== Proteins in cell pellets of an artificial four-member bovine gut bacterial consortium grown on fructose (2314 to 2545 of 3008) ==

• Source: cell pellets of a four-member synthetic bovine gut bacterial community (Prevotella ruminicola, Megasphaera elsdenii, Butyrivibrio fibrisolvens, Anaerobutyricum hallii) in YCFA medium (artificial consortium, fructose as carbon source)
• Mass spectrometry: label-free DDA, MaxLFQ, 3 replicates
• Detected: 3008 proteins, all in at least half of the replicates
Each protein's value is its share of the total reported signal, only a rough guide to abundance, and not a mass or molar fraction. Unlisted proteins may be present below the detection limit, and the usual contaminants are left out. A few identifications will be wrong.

gene or accession	name	organism	share (ppm)	found in
WP_013064270.1	bifunctional metallophosphatase/5'-nucleotidase	Prevotella ruminicola	27	3/3
WP_041386157.1	DUF4923 family protein		27	3/3
SHI66682.1	ADP-ribose pyrophosphatase	Butyrivibrio fibrisolvens	27	2/3
SHI15143.1	homoserine O-succinyltransferase	Butyrivibrio fibrisolvens	27	2/3
SHI59729.1	1-deoxy-D-xylulose-5-phosphate synthase	Butyrivibrio fibrisolvens	27	3/3
WP_041385551.1	hypothetical protein	Prevotella ruminicola	27	3/3
WP_013064647.1	3-dehydroquinate synthase		27	3/3
WP_013065133.1	translation initiation factor IF-2	Prevotella ruminicola	27	3/3
WP_013065680.1	TonB-dependent receptor	Prevotella ruminicola	27	3/3
WP_041385584.1	dihydroorotate dehydrogenase electron transfer subunit	Prevotella ruminicola	27	3/3
AVO73560.1	bifunctional riboflavin kinase/FAD synthetase	Megasphaera elsdenii	27	2/3
AVO73679.1	DUF296 domain-containing protein	Megasphaera elsdenii	27	3/3
SHI25119.1	Ribosomal protein S18 acetylase RimI	Butyrivibrio fibrisolvens	27	3/3
SHH94402.1	carbamoyl-phosphate synthase large subunit	Butyrivibrio fibrisolvens	27	3/3
SHI56149.1	ribosome-associated protein	Butyrivibrio fibrisolvens	27	3/3
SHI27797.1	GTP-binding protein HflX	Butyrivibrio fibrisolvens	27	3/3
WP_013064519.1	preprotein translocase subunit SecA		27	3/3
SHI15702.1	Transcriptional regulator, contains XRE-family HTH domain	Butyrivibrio fibrisolvens	27	2/3
SHI18591.1	beta-glucosidase	Butyrivibrio fibrisolvens	27	3/3
WP_013063409.1	thiamine phosphate synthase		27	3/3
WP_013063560.1	methionine--tRNA ligase	Prevotella ruminicola	26	3/3
SHI17545.1	N6-L-threonylcarbamoyladenine synthase	Butyrivibrio fibrisolvens	26	3/3
WP_074683718.1	glycoside hydrolase family 92 protein	Prevotella ruminicola	26	3/3
SHH68451.1	UDPglucose--hexose-1-phosphate uridylyltransferase	Butyrivibrio fibrisolvens	26	3/3
SHI95775.1	glutamine synthetase	Butyrivibrio fibrisolvens	26	3/3
SHI21795.1	Isopentenyldiphosphate isomerase	Butyrivibrio fibrisolvens	26	3/3
SHI73007.1	Nucleoside-diphosphate-sugar epimerase	Butyrivibrio fibrisolvens	26	2/3
WP_013063118.1			26	2/3
AVO75204.1	NAD-dependent DNA ligase LigA	Megasphaera elsdenii	26	3/3
SHI17574.1	ribosomal-protein-alanine acetyltransferase/tRNA threonylcarbamoyl adenosine modification protein YeaZ,TIGR03725	Butyrivibrio fibrisolvens	26	3/3
WP_013063921.1	uroporphyrinogen-III synthase		26	2/3
WP_014016489.1	DUF2344 domain-containing protein	Megasphaera elsdenii	26	3/3
SHI66732.1	hypothetical protein SAMN02745229_03433	Butyrivibrio fibrisolvens	26	3/3
SHI27172.1	energy-coupling factor transport system ATP-binding protein	Butyrivibrio fibrisolvens	26	3/3
SHI20481.1	excinuclease ABC subunit A	Butyrivibrio fibrisolvens	26	3/3
WP_041385512.1	hypothetical protein	Prevotella ruminicola	26	3/3
AVO75382.1	hypothetical protein C6362_10735	Megasphaera elsdenii	26	2/3
WP_143040128.1	DUF4842 domain-containing protein	Prevotella ruminicola	26	3/3
WP_013063420.1	Fe-S cluster assembly protein SufD		25	3/3
SHI98432.1	CYTH domain-containing protein	Butyrivibrio fibrisolvens	25	3/3
SHH67655.1	beta-glucosidase	Butyrivibrio fibrisolvens	25	3/3
SHH52133.1	histidinol-phosphatase (PHP family)	Butyrivibrio fibrisolvens	25	3/3
SHI15525.1	flagellar hook protein FlgE	Butyrivibrio fibrisolvens	25	3/3
WP_139294878.1	tetratricopeptide repeat protein	Prevotella ruminicola	25	3/3
AVO75133.1	hypothetical protein C6362_09410	Megasphaera elsdenii	25	3/3
SHI11878.1	tRNA (adenine22-N1)-methyltransferase	Butyrivibrio fibrisolvens	25	2/3
WP_013064857.1	imidazole glycerol phosphate synthase subunit HisH	Prevotella ruminicola	25	3/3
WP_013065525.1	SGNH/GDSL hydrolase family protein	Prevotella ruminicola	25	2/3
WP_041385992.1	4-alpha-glucanotransferase	Prevotella ruminicola	25	2/3
SHI23314.1	hypothetical protein SAMN02745229_02270	Butyrivibrio fibrisolvens	25	3/3
SHI67028.1	transcriptional regulator, TetR family	Butyrivibrio fibrisolvens	25	2/3
WP_013064579.1	TolC family protein	Prevotella ruminicola	25	2/3
WP_014015032.1	HAD family hydrolase	Megasphaera elsdenii	25	2/3
WP_013062991.1	YihA family ribosome biogenesis GTP-binding protein		25	2/3
WP_013064703.1	hypothetical protein	Prevotella ruminicola	25	3/3
SHI88663.1	UDP-2-acetamido-2,6-beta-L-arabino-hexul-4-ose reductase	Butyrivibrio fibrisolvens	25	2/3
SHH94243.1	Predicted component of the ribosome quality control (RQC) complex, YloA/Tae2 family, contains fibronectin-binding (FbpA) and DUF814 domains	Butyrivibrio fibrisolvens	25	3/3
SHI90019.1	single-stranded-DNA-specific exonuclease	Butyrivibrio fibrisolvens	25	3/3
SHH45025.1	ADP-ribose pyrophosphatase YjhB, NUDIX family	Butyrivibrio fibrisolvens	25	3/3
SHH53697.1	shikimate dehydrogenase	Butyrivibrio fibrisolvens	25	2/3
AVO75098.1	type I-C CRISPR-associated protein Cas8c/Csd1	Megasphaera elsdenii	25	2/3
SHH48429.1	signal peptidase I	Butyrivibrio fibrisolvens	25	3/3
WP_028907131.1	4Fe-4S dicluster domain-containing protein		25	3/3
WP_096238871.1	phosphoenolpyruvate carboxykinase (ATP)		25	2/3
SHI15833.1	xanthine phosphoribosyltransferase	Butyrivibrio fibrisolvens	25	3/3
SHI74872.1	GTPase, G3E family	Butyrivibrio fibrisolvens	25	2/3
WP_080517222.1	arabinosidase	Prevotella ruminicola	25	3/3
SHI20330.1	hypothetical protein SAMN02745229_02035	Butyrivibrio fibrisolvens	25	3/3
SHI28321.1	teichoic acid transport system ATP-binding protein	Butyrivibrio fibrisolvens	25	2/3
SHI38116.1	mannose-6-phosphate isomerase, type 1	Butyrivibrio fibrisolvens	25	3/3
AVO73774.1	LPS export ABC transporter ATP-binding protein	Megasphaera elsdenii	25	3/3
SHI25366.1	large subunit ribosomal protein L31	Butyrivibrio fibrisolvens	25	2/3
SHH83003.1	Cysteine-rich secretory protein family protein	Butyrivibrio fibrisolvens	25	3/3
SHI72208.1	hypothetical protein SAMN02745229_03517	Butyrivibrio fibrisolvens	25	2/3
WP_021908062.1	50S ribosomal protein L17		25	2/3
WP_013063349.1	thiamine-phosphate kinase		24	2/3
SHI28302.1	Glycosyltransferase, GT2 family	Butyrivibrio fibrisolvens	24	3/3
SHI15909.1	Glyoxylase, beta-lactamase superfamily II	Butyrivibrio fibrisolvens	24	2/3
SHI27131.1	translation initiation factor IF-1	Butyrivibrio fibrisolvens	24	3/3
SHI29443.1	cell division protease FtsH	Butyrivibrio fibrisolvens	24	3/3
WP_013063884.1	riboflavin synthase		24	2/3
SHH41431.1	hypothetical protein SAMN02745229_00382	Butyrivibrio fibrisolvens	24	3/3
AVO74957.1	thioether cross-link-forming SCIFF peptide maturase	Megasphaera elsdenii	24	2/3
SHI13142.1	Glycosyltransferase, GT2 family	Butyrivibrio fibrisolvens	24	2/3
WP_096240195.1	pyruvate, phosphate dikinase		24	3/3
WP_013063527.1	adenine phosphoribosyltransferase		24	3/3
WP_013065746.1	DUF1573 domain-containing protein		24	3/3
SHI56600.1	16S rRNA (guanine527-N7)-methyltransferase	Butyrivibrio fibrisolvens	24	3/3
SHI24118.1	hypothetical protein SAMN02745229_02310	Butyrivibrio fibrisolvens	24	3/3
WP_013065628.1	chorismate synthase	Prevotella ruminicola	24	3/3
AVO73967.1	putative selenium-dependent hydroxylase accessory protein YqeC	Megasphaera elsdenii	24	2/3
AVO73635.1	alpha/beta hydrolase	Megasphaera elsdenii	24	2/3
SHH06296.1	O-acetyl-ADP-ribose deacetylase (regulator of RNase III), contains Macro domain	Butyrivibrio fibrisolvens	24	3/3
WP_013063507.1	beta-glycosidase	Prevotella ruminicola	24	3/3
SHI34827.1	16S rRNA (cytidine1402-2'-O)-methyltransferase	Butyrivibrio fibrisolvens	24	2/3
WP_013064828.1	cupin domain-containing protein		24	3/3
WP_013064779.1	pyridoxal 5'-phosphate synthase glutaminase subunit PdxT	Prevotella ruminicola	24	2/3
SHH45074.1	HD domain-containing protein	Butyrivibrio fibrisolvens	24	2/3
WP_013065596.1	carboxynorspermidine decarboxylase		24	2/3
WP_013063830.1	GTP cyclohydrolase I FolE		24	2/3
SHI56103.1	DNA replication and repair protein RecF	Butyrivibrio fibrisolvens	24	3/3
WP_013063490.1	hypothetical protein	Prevotella ruminicola	24	2/3
AVO74413.1	DNA-directed RNA polymerase subunit beta'	Megasphaera elsdenii	24	3/3
SHI03214.1	beta-1,4-mannosyl-glycoprotein beta-1,4-N-acetylglucosaminyltransferase	Butyrivibrio fibrisolvens	24	3/3
WP_013064503.1	AMP-binding protein		23	3/3
AVO73657.1	esterase	Megasphaera elsdenii	23	2/3
SHH52577.1	flagellar motor switch protein FliN/FliY	Butyrivibrio fibrisolvens	23	2/3
AVO73785.1	acyl-ACP--UDP-N-acetylglucosamine O-acyltransferase	Megasphaera elsdenii	23	3/3
SHI24588.1	hypothetical protein SAMN02745229_02364	Butyrivibrio fibrisolvens	23	2/3
WP_013065607.1	glycosyl hydrolase 43 family protein	Prevotella ruminicola	23	3/3
SHJ06721.1	hypothetical protein SAMN02745229_04050	Butyrivibrio fibrisolvens	23	2/3
WP_014016352.1	YlxR family protein	Megasphaera elsdenii	23	2/3
WP_091860938.1	acyl-CoA thioesterase		23	3/3
SHI46711.1	DNA-binding transcriptional regulator YhcF, GntR family	Butyrivibrio fibrisolvens	23	3/3
WP_013064383.1	VWA domain-containing protein	Prevotella ruminicola	23	2/3
SHI24994.1	DNA-binding transcriptional regulator, ArsR family	Butyrivibrio fibrisolvens	23	3/3
SHI84974.1	electron transport complex, RnfABCDGE type, B subunit	Butyrivibrio fibrisolvens	23	2/3
SHI97392.1	hypothetical protein SAMN02745229_03921, partial	Butyrivibrio fibrisolvens	23	3/3
WP_041386435.1	tRNA (N6-isopentenyl adenosine(37)-C2)-methylthiotransferase MiaB	Prevotella ruminicola	23	3/3
SHI13571.1	ADP-ribose pyrophosphatase	Butyrivibrio fibrisolvens	23	2/3
WP_143040111.1	CUB domain-containing protein	Prevotella ruminicola	23	3/3
SHI29135.1	SH3 domain-containing protein	Butyrivibrio fibrisolvens	23	3/3
WP_014016182.1	iron-containing alcohol dehydrogenase	Megasphaera elsdenii	23	2/3
WP_143040085.1	DUF5110 domain-containing protein	Prevotella ruminicola	23	3/3
AVO74840.1	UTP--glucose-1-phosphate uridylyltransferase	Megasphaera elsdenii	23	2/3
WP_013064328.1	hypothetical protein	Prevotella ruminicola	23	3/3
WP_036908833.1	rhamnulose-1-phosphate aldolase		23	3/3
WP_013064067.1	hypothetical protein		23	2/3
WP_013063185.1	RNA methyltransferase		23	3/3
SHH53531.1	Uncharacterized conserved protein YgiM, contains N-terminal SH3 domain, DUF1202 family	Butyrivibrio fibrisolvens	23	3/3
WP_013063099.1	GntR family transcriptional regulator		23	3/3
WP_013063959.1	indolepyruvate ferredoxin oxidoreductase	Prevotella ruminicola	23	3/3
WP_041386167.1	RagB/SusD family nutrient uptake outer membrane protein	Prevotella ruminicola	23	3/3
SHI31579.1	CDP-6-deoxy-D-xylo-4-hexulose-3-dehydrase	Butyrivibrio fibrisolvens	23	2/3
AVO73812.1	energy-coupling factor transporter ATPase	Megasphaera elsdenii	23	2/3
SHI23258.1	radical SAM family uncharacterized protein	Butyrivibrio fibrisolvens	23	3/3
AVO73815.1	ferrous iron transport protein A	Megasphaera elsdenii	23	3/3
AVO75278.1	hypothetical protein C6362_10170	Megasphaera elsdenii	23	2/3
WP_013065195.1	starch-binding protein	Prevotella ruminicola	22	3/3
AVO75378.1	transcriptional repressor LexA	Megasphaera elsdenii	22	2/3
SHI15326.1	chemotaxis protein CheD	Butyrivibrio fibrisolvens	22	2/3
WP_013063336.1	response regulator	Prevotella ruminicola	22	3/3
WP_013063633.1	TetR/AcrR family transcriptional regulator		22	3/3
WP_041385755.1	four helix bundle protein	Prevotella ruminicola	22	3/3
AVO75461.1	chorismate mutase	Megasphaera elsdenii	22	3/3
WP_013065511.1	dCMP deaminase family protein		22	2/3
SHH54618.1	dTDP-4-dehydrorhamnose reductase	Butyrivibrio fibrisolvens	22	2/3
SHI19981.1	pectinesterase	Butyrivibrio fibrisolvens	22	2/3
WP_013064942.1	RNA polymerase sigma factor RpoD/SigA		22	2/3
WP_049769118.1	hypothetical protein	Prevotella ruminicola	22	2/3
AVO73588.1	23S rRNA (guanosine(2251)-2'-O)-methyltransferase RlmB	Megasphaera elsdenii	22	2/3
AVO74366.1	MetQ/NlpA family ABC transporter substrate-binding protein	Megasphaera elsdenii	22	2/3
AVO74265.1	putative selenate reductase subunit YgfK	Megasphaera elsdenii	22	2/3
WP_021907751.1	hypothetical protein		22	3/3
WP_013065733.1	lipoprotein		22	2/3
WP_028912316.1	cupin domain-containing protein		22	3/3
WP_021907265.1	aspartate-semialdehyde dehydrogenase		22	2/3
WP_041385523.1	hypothetical protein	Prevotella ruminicola	22	3/3
SHI84769.1	electron transport complex protein RnfD	Butyrivibrio fibrisolvens	22	2/3
AVO75440.1	amidophosphoribosyltransferase	Megasphaera elsdenii	22	2/3
SHI60454.1	Nucleotidyl transferase AbiEii toxin, Type IV TA system	Butyrivibrio fibrisolvens	22	3/3
WP_013063292.1	HAD family phosphatase	Prevotella ruminicola	21	2/3
SHI80502.1	RND family efflux transporter, MFP subunit	Butyrivibrio fibrisolvens	21	2/3
SHI16050.1	Putative transposase, YhgA-like	Butyrivibrio fibrisolvens	21	3/3
SHI21811.1	tRNA-Thr(GGU) m(6)t(6)A37 methyltransferase TsaA	Butyrivibrio fibrisolvens	21	3/3
SHH69101.1	putative multiple sugar transport system permease protein	Butyrivibrio fibrisolvens	21	3/3
WP_013063706.1	histidine-type phosphatase	Prevotella ruminicola	21	3/3
WP_013064429.1	DNA-directed RNA polymerase subunit beta'	Prevotella ruminicola	21	3/3
AVO75118.1	1,4-alpha-glucan branching protein GlgB	Megasphaera elsdenii	21	3/3
SHH13989.1	putative aldouronate transport system substrate-binding protein	Butyrivibrio fibrisolvens	21	2/3
WP_041386085.1	DUF853 family protein	Prevotella ruminicola	21	3/3
WP_041385494.1	hypothetical protein	Prevotella ruminicola	21	3/3
AVO74139.1	efflux RND transporter periplasmic adaptor subunit	Megasphaera elsdenii	21	2/3
xyl3A	Xylan 1,4-beta-xylosidase	Xylanibacter ruminicola	21	3/3
SHI44005.1	hypothetical protein SAMN02745229_03097	Butyrivibrio fibrisolvens	21	2/3
SHH93306.1	hypothetical protein SAMN02745229_01215	Butyrivibrio fibrisolvens	21	3/3
WP_013064282.1	thiol protease/hemagglutinin prtT	Prevotella ruminicola	21	3/3
SHI17709.1	two component transcriptional regulator, LytTR family	Butyrivibrio fibrisolvens	21	2/3
WP_013064589.1	gamma carbonic anhydrase family protein	Prevotella ruminicola	21	3/3
AVO75198.1	glycine--tRNA ligase subunit beta	Megasphaera elsdenii	21	3/3
SHI15579.1	Protein of unknown function	Butyrivibrio fibrisolvens	21	3/3
WP_049769168.1	insulinase family protein	Prevotella ruminicola	21	3/3
AVO75174.1	XRE family transcriptional regulator	Megasphaera elsdenii	21	2/3
SHH94278.1	hypothetical protein SAMN02745229_01261	Butyrivibrio fibrisolvens	21	3/3
WP_013065162.1	methyltransferase	Prevotella ruminicola	21	2/3
WP_013064513.1	anthranilate phosphoribosyltransferase	Prevotella ruminicola	21	2/3
SHI29969.1	Cell wall-associated hydrolase, NlpC family	Butyrivibrio fibrisolvens	21	3/3
AVO75374.1	anaerobic sulfite reductase subunit B	Megasphaera elsdenii	21	2/3
SHI15621.1	type III secretion apparatus protein, HrpE/YscL family	Butyrivibrio fibrisolvens	21	2/3
SHI13046.1	Capsular polysaccharide biosynthesis protein	Butyrivibrio fibrisolvens	20	2/3
SHI26962.1	SSU ribosomal protein S12P	Butyrivibrio fibrisolvens	20	3/3
SHI78446.1	protein of unknown function	Butyrivibrio fibrisolvens	20	3/3
SHI20643.1	Protein of unknown function	Butyrivibrio fibrisolvens	20	2/3
SHI50315.1	ribonucleoside-triphosphate reductase class III catalytic subunit	Butyrivibrio fibrisolvens	20	3/3
WP_041386363.1	type I pullulanase	Prevotella ruminicola	20	3/3
WP_013064248.1	HIT family protein		20	2/3
SHI25079.1	8-oxo-dGTP diphosphatase	Butyrivibrio fibrisolvens	20	2/3
AVO74527.1	glutamine--fructose-6-phosphate transaminase (isomerizing)	Megasphaera elsdenii	20	3/3
WP_041386185.1	hypothetical protein	Prevotella ruminicola	20	3/3
WP_013063775.1	peptidase S41	Prevotella ruminicola	20	3/3
AVO74749.1	hypothetical protein C6362_07305	Megasphaera elsdenii	20	3/3
SHI18809.1	Histidinol-phosphate/aromatic aminotransferase or cobyric acid decarboxylase	Butyrivibrio fibrisolvens	20	2/3
WP_006950479.1	DUF4295 domain-containing protein		20	3/3
WP_013064138.1	alpha-glucan family phosphorylase	Prevotella ruminicola	20	3/3
AVO74808.1	endopeptidase La	Megasphaera elsdenii	20	3/3
SHI23190.1	recombination protein U	Butyrivibrio fibrisolvens	20	3/3
WP_013063335.1	RagB/SusD family nutrient uptake outer membrane protein	Prevotella ruminicola	20	3/3
SHI36158.1	Membrane-bound metallopeptidase	Butyrivibrio fibrisolvens	20	3/3
WP_013064592.1	glutamine--fructose-6-phosphate transaminase (isomerizing)	Prevotella ruminicola	20	2/3
SHJ05297.1	Putative cell wall binding repeat-containing protein	Butyrivibrio fibrisolvens	20	3/3
WP_013064219.1	hypothetical protein		20	2/3
SHH90745.1	Methyltransferase domain-containing protein	Butyrivibrio fibrisolvens	20	2/3
WP_041386771.1	S9 family peptidase	Prevotella ruminicola	20	3/3
SHI24240.1	ATP-binding cassette, subfamily F, member 3	Butyrivibrio fibrisolvens	20	3/3
SHH03549.1	23S rRNA (pseudouridine1915-N3)-methyltransferase	Butyrivibrio fibrisolvens	20	3/3
SHI17233.1	3-hydroxyacyl-[acyl-carrier-protein] dehydratase	Butyrivibrio fibrisolvens	19	2/3
WP_013064474.1	cell envelope biogenesis protein LolA	Prevotella ruminicola	19	2/3
SHH90846.1	Cytidine and deoxycytidylate deaminase zinc-binding region	Butyrivibrio fibrisolvens	19	2/3
SHH89281.1	putative multiple sugar transport system permease protein	Butyrivibrio fibrisolvens	19	3/3
SHJ04542.1	Uncharacterized protein YPO0396	Butyrivibrio fibrisolvens	19	3/3
AVO74560.1	hypothetical protein C6362_06235	Megasphaera elsdenii	19	3/3
SHJ02176.1	hypothetical protein SAMN02745229_03984	Butyrivibrio fibrisolvens	19	2/3
SHI29865.1	protein of unknown function	Butyrivibrio fibrisolvens	19	2/3
SHI23171.1	16S rRNA pseudouridine516 synthase	Butyrivibrio fibrisolvens	19	2/3
WP_041386313.1	hypothetical protein	Prevotella ruminicola	19	3/3
SHI35931.1	beta-glucosidase	Butyrivibrio fibrisolvens	19	3/3
WP_013063473.1	alpha-galactosidase	Prevotella ruminicola	19	3/3
SHI94845.1	hypothetical protein SAMN02745229_03879	Butyrivibrio fibrisolvens	19	3/3
WP_013064471.1	D-tyrosyl-tRNA(Tyr) deacylase	Prevotella ruminicola	19	3/3
WP_013063638.1	transcription elongation factor GreA		19	3/3
WP_014014991.1	phosphatidylserine decarboxylase	Megasphaera elsdenii	19	3/3
WP_013063552.1	glycosyl hydrolase family 3	Prevotella ruminicola	19	3/3